== Homo sapiens COL4A5 (Collagen alpha-5(IV) chain) ==

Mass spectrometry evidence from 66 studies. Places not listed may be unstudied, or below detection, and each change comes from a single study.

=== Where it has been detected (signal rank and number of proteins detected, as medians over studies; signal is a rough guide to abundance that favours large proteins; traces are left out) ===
  inner limiting membrane	rank 19 of 670 (1 study)
  thoracic aorta	rank 82 of 6800 (1 study)
  lens capsule	rank 28 of 680 (2 studies, 17 to 39)
  anterior lens capsule	rank 97 of 5500 (1 study)
  left ventricle myocardium	rank 74 of 2800 (1 study)
  epiretinal membrane	rank 50 of 1200 (1 study)
  lung fibroblasts on scaffold	rank 91 of 390 (1 study)
  glomeruli	rank 190 of 1600 (3 studies, 170 to 250)
  articular cartilage	rank 130 of 490 (1 study)
  NCI-H292 cells	rank 760 of 6000 (1 study)
  testis	rank 460 of 2000 (1 study)
  retina	rank 510 of 2100 (1 study)
  glomerulus	rank 490 of 1800 (5 studies, 270 to 670)
  urine	rank 910 of 2100 (2 studies, 780 to 1000)
  urinary bladder	rank 1300 of 4600 (1 study)
  decidua	rank 940 of 1900 (1 study)
  medulloblastoma	rank 1900 of 7200 (1 study)
  cerebral organoids	rank 1900 of 6900 (2 studies, 1400 to 2400)
  induced hepatocytes	rank 2000 of 5900 (1 study)
  skeletal muscle	rank 1900 of 5100 (1 study)
  fibroblastic foci	rank 1600 of 2700 (1 study)
  aortic smooth muscle cells	rank 2500 of 5300 (1 study)
  kidney tubules	rank 2500 of 5000 (1 study)
  choroid plexus organoids	rank 3100 of 6300 (1 study)
  temporal artery	rank 2500 of 4200 (1 study)
  3D bone model	rank 2300 of 3300 (1 study)
  bronchial epithelial cells	rank 2500 of 3700 (1 study)
  craniopharyngioma	rank 3100 of 5300 (1 study)
  occipital artery	rank 2900 of 4200 (1 study)
  lentoid bodies	rank 4300 of 8700 (1 study)
  interventricular septum	rank 3500 of 5400 (1 study)
  kidney tubulointerstitium	rank 4000 of 6800 (1 study)
  brain organoids (Homo sapiens with Oropouche virus)	rank 3600 of 5200 (1 study)
  foreskin fibroblasts	rank 4800 of 9000 (1 study)
  hESC-derived organoids	rank 4300 of 7200 (1 study)
  OECM-1 cells	rank 4200 of 6700 (1 study)
  colorectal tumor	rank 5500 of 10000 (1 study)
  ovarian tumor	rank 5300 of 8900 (1 study)
  embryoid bodies	rank 5800 of 9000 (1 study)
  iPSC-derived macrophages	rank 5900 of 9100 (1 study)
  HEK293 cells	rank 6000 of 8700 (1 study)
  LNCaP cells	rank 6200 of 8800 (1 study)

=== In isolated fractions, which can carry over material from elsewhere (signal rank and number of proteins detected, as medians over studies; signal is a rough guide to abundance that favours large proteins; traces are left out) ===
  lung scaffold, decellularized extracellular matrix	rank 48 of 480 (1 study)
  cerebral cortex, microvessels	rank 380 of 6100 (1 study)
  lung, extracellular matrix	rank 91 of 320 (1 study)
  urine, extracellular vesicles	rank 620 of 2800 (2 studies, 480 to 760)
  ASC52telo cells, extracellular vesicles	rank 870 of 3700 (1 study)

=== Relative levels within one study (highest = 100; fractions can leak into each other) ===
  biliary tract cancer cell lines 100, endometrium cancer cell lines 96, central nervous system cancer cell lines 88, upper aerodigestive tract cancer cell lines 85, down to haematopoietic and lymphoid cancer cell lines 9
  foreskin fibroblasts 100, embryoid bodies 60, embryonic stem cells 23

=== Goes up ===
  osteogenic induction for 14 days vs growth medium (day 0), mock control cells, in human ASC/TERT1 adipose-derived mesenchymal stem cells carrying an empty vector: quantified only in mock day 14 (n=3)
  lavender essential oil (30 ug/ml, 48 h) vs DMSO, in human BeWo b30 placental choriocarcinoma cells: quantified only in Lavender oil (n=4)
  interferon gamma (600 ng/ml, 48 h) vs DMSO vehicle control, in colorectal cancer patient-derived organoid cells expanded in culture: 2× (n=3)
  embryoid body differentiation vs undifferentiated stem cells, in embryoid bodies differentiated from human H9 embryonic stem cells vs human H9 embryonic stem cells: 2.6× (n=3)
  embryoid body differentiation vs undifferentiated stem cells, in embryoid bodies differentiated from human HS980 embryonic stem cells vs human HS980 embryonic stem cells: 3× (n=3)
  day 60 vs day 5 of maturation, wild type, in human iPSC-derived cardiomyocytes: 3.9× (n=3)
  day 60 vs day 5 of maturation, cTnC D65A mutant, in human iPSC-derived cardiomyocytes: 5.9× (n=3)
  day 4 of differentiation vs day 0 iPSCs, in human Ff-I01 iPSCs differentiated into hepatocyte-like cells in 2D culture: 3.1× (n=2)
  day 7 of differentiation vs day 0 iPSCs, in human Ff-I01 iPSCs differentiated into hepatocyte-like cells in 2D culture: 2.4× (n=3)
  day 9 of differentiation vs day 0 iPSCs, in human Ff-I01 iPSCs differentiated into hepatocyte-like cells in 2D culture: 9× (n=3)
  day 11 of differentiation vs day 0 iPSCs, in human Ff-I01 iPSCs differentiated into hepatocyte-like cells in 2D culture: 17× (n=3); this study has 3 more such comparisons
  squamous cell carcinoma vs adenocarcinoma, in early-stage non-small cell lung cancer tumours: 1.4× (n=32)
  formalin-fixed paraffin-embedded vs fresh frozen preservation, in WHO grade I meningioma tumour tissue from patients: 72× (n=8)
  TGFb1 (20 ng/ml, 5 h) vs untreated, both with control siRNA, in conditioned medium of immortalized Duchenne muscular dystrophy human myotubes: 8.7× (n=3)
  TGFb1 (20 ng/ml, 5 h) vs untreated, both with SETDB1 knockdown, in conditioned medium of immortalized Duchenne muscular dystrophy human myotubes: 7.2× (n=3)

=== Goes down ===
  adrenocortical tumour vs normal adrenal tissue, in adrenal gland tissue from children: 1.7× (n=32)
  prototypic OROV BeAn infection vs mock, in brain organoids derived from human induced pluripotent stem cells: 2.1× (n=3)
  development group (neonates and infants) vs children and adults, in brain microvessels isolated from post-mortem human cortex: 2× (n=10)
  invasive carcinoma vs FOXJ1-negative epithelium, in laser-microdissected epithelial cells from human fallopian tube lesions and high-grade serous carcinoma: 3.4× (n=6)
  narciclasine (24 h) vs DMSO, in human HMC3 microglial cells: quantified only in DMSO control (n=3)
  Torin2 (24 h) vs DMSO, in human HMC3 microglial cells: quantified only in DMSO control (n=3)
  idiopathic pulmonary fibrosis vs control, in lung tissue biopsies from adult patients: 2.3× (n=11)
  large cell carcinoma vs adenocarcinoma, in early-stage non-small cell lung cancer tumours: 1.6× (n=22)
  signet ring carcinoma cells vs non-cancerous epithelial cells, in laser-microdissected cells from formalin-fixed prostate tissue of a patient with signet ring cell carcinoma: 2.7× (n=3)

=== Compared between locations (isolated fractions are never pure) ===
  FOXJ1-positive vs FOXJ1-negative epithelium, in laser-microdissected epithelial cells from human fallopian tube lesions and high-grade serous carcinoma: 1.9× lower (n=25)
  foreskin fibroblasts vs H9 embryonic stem cells, in Homo sapiens: 4.4× higher (n=3)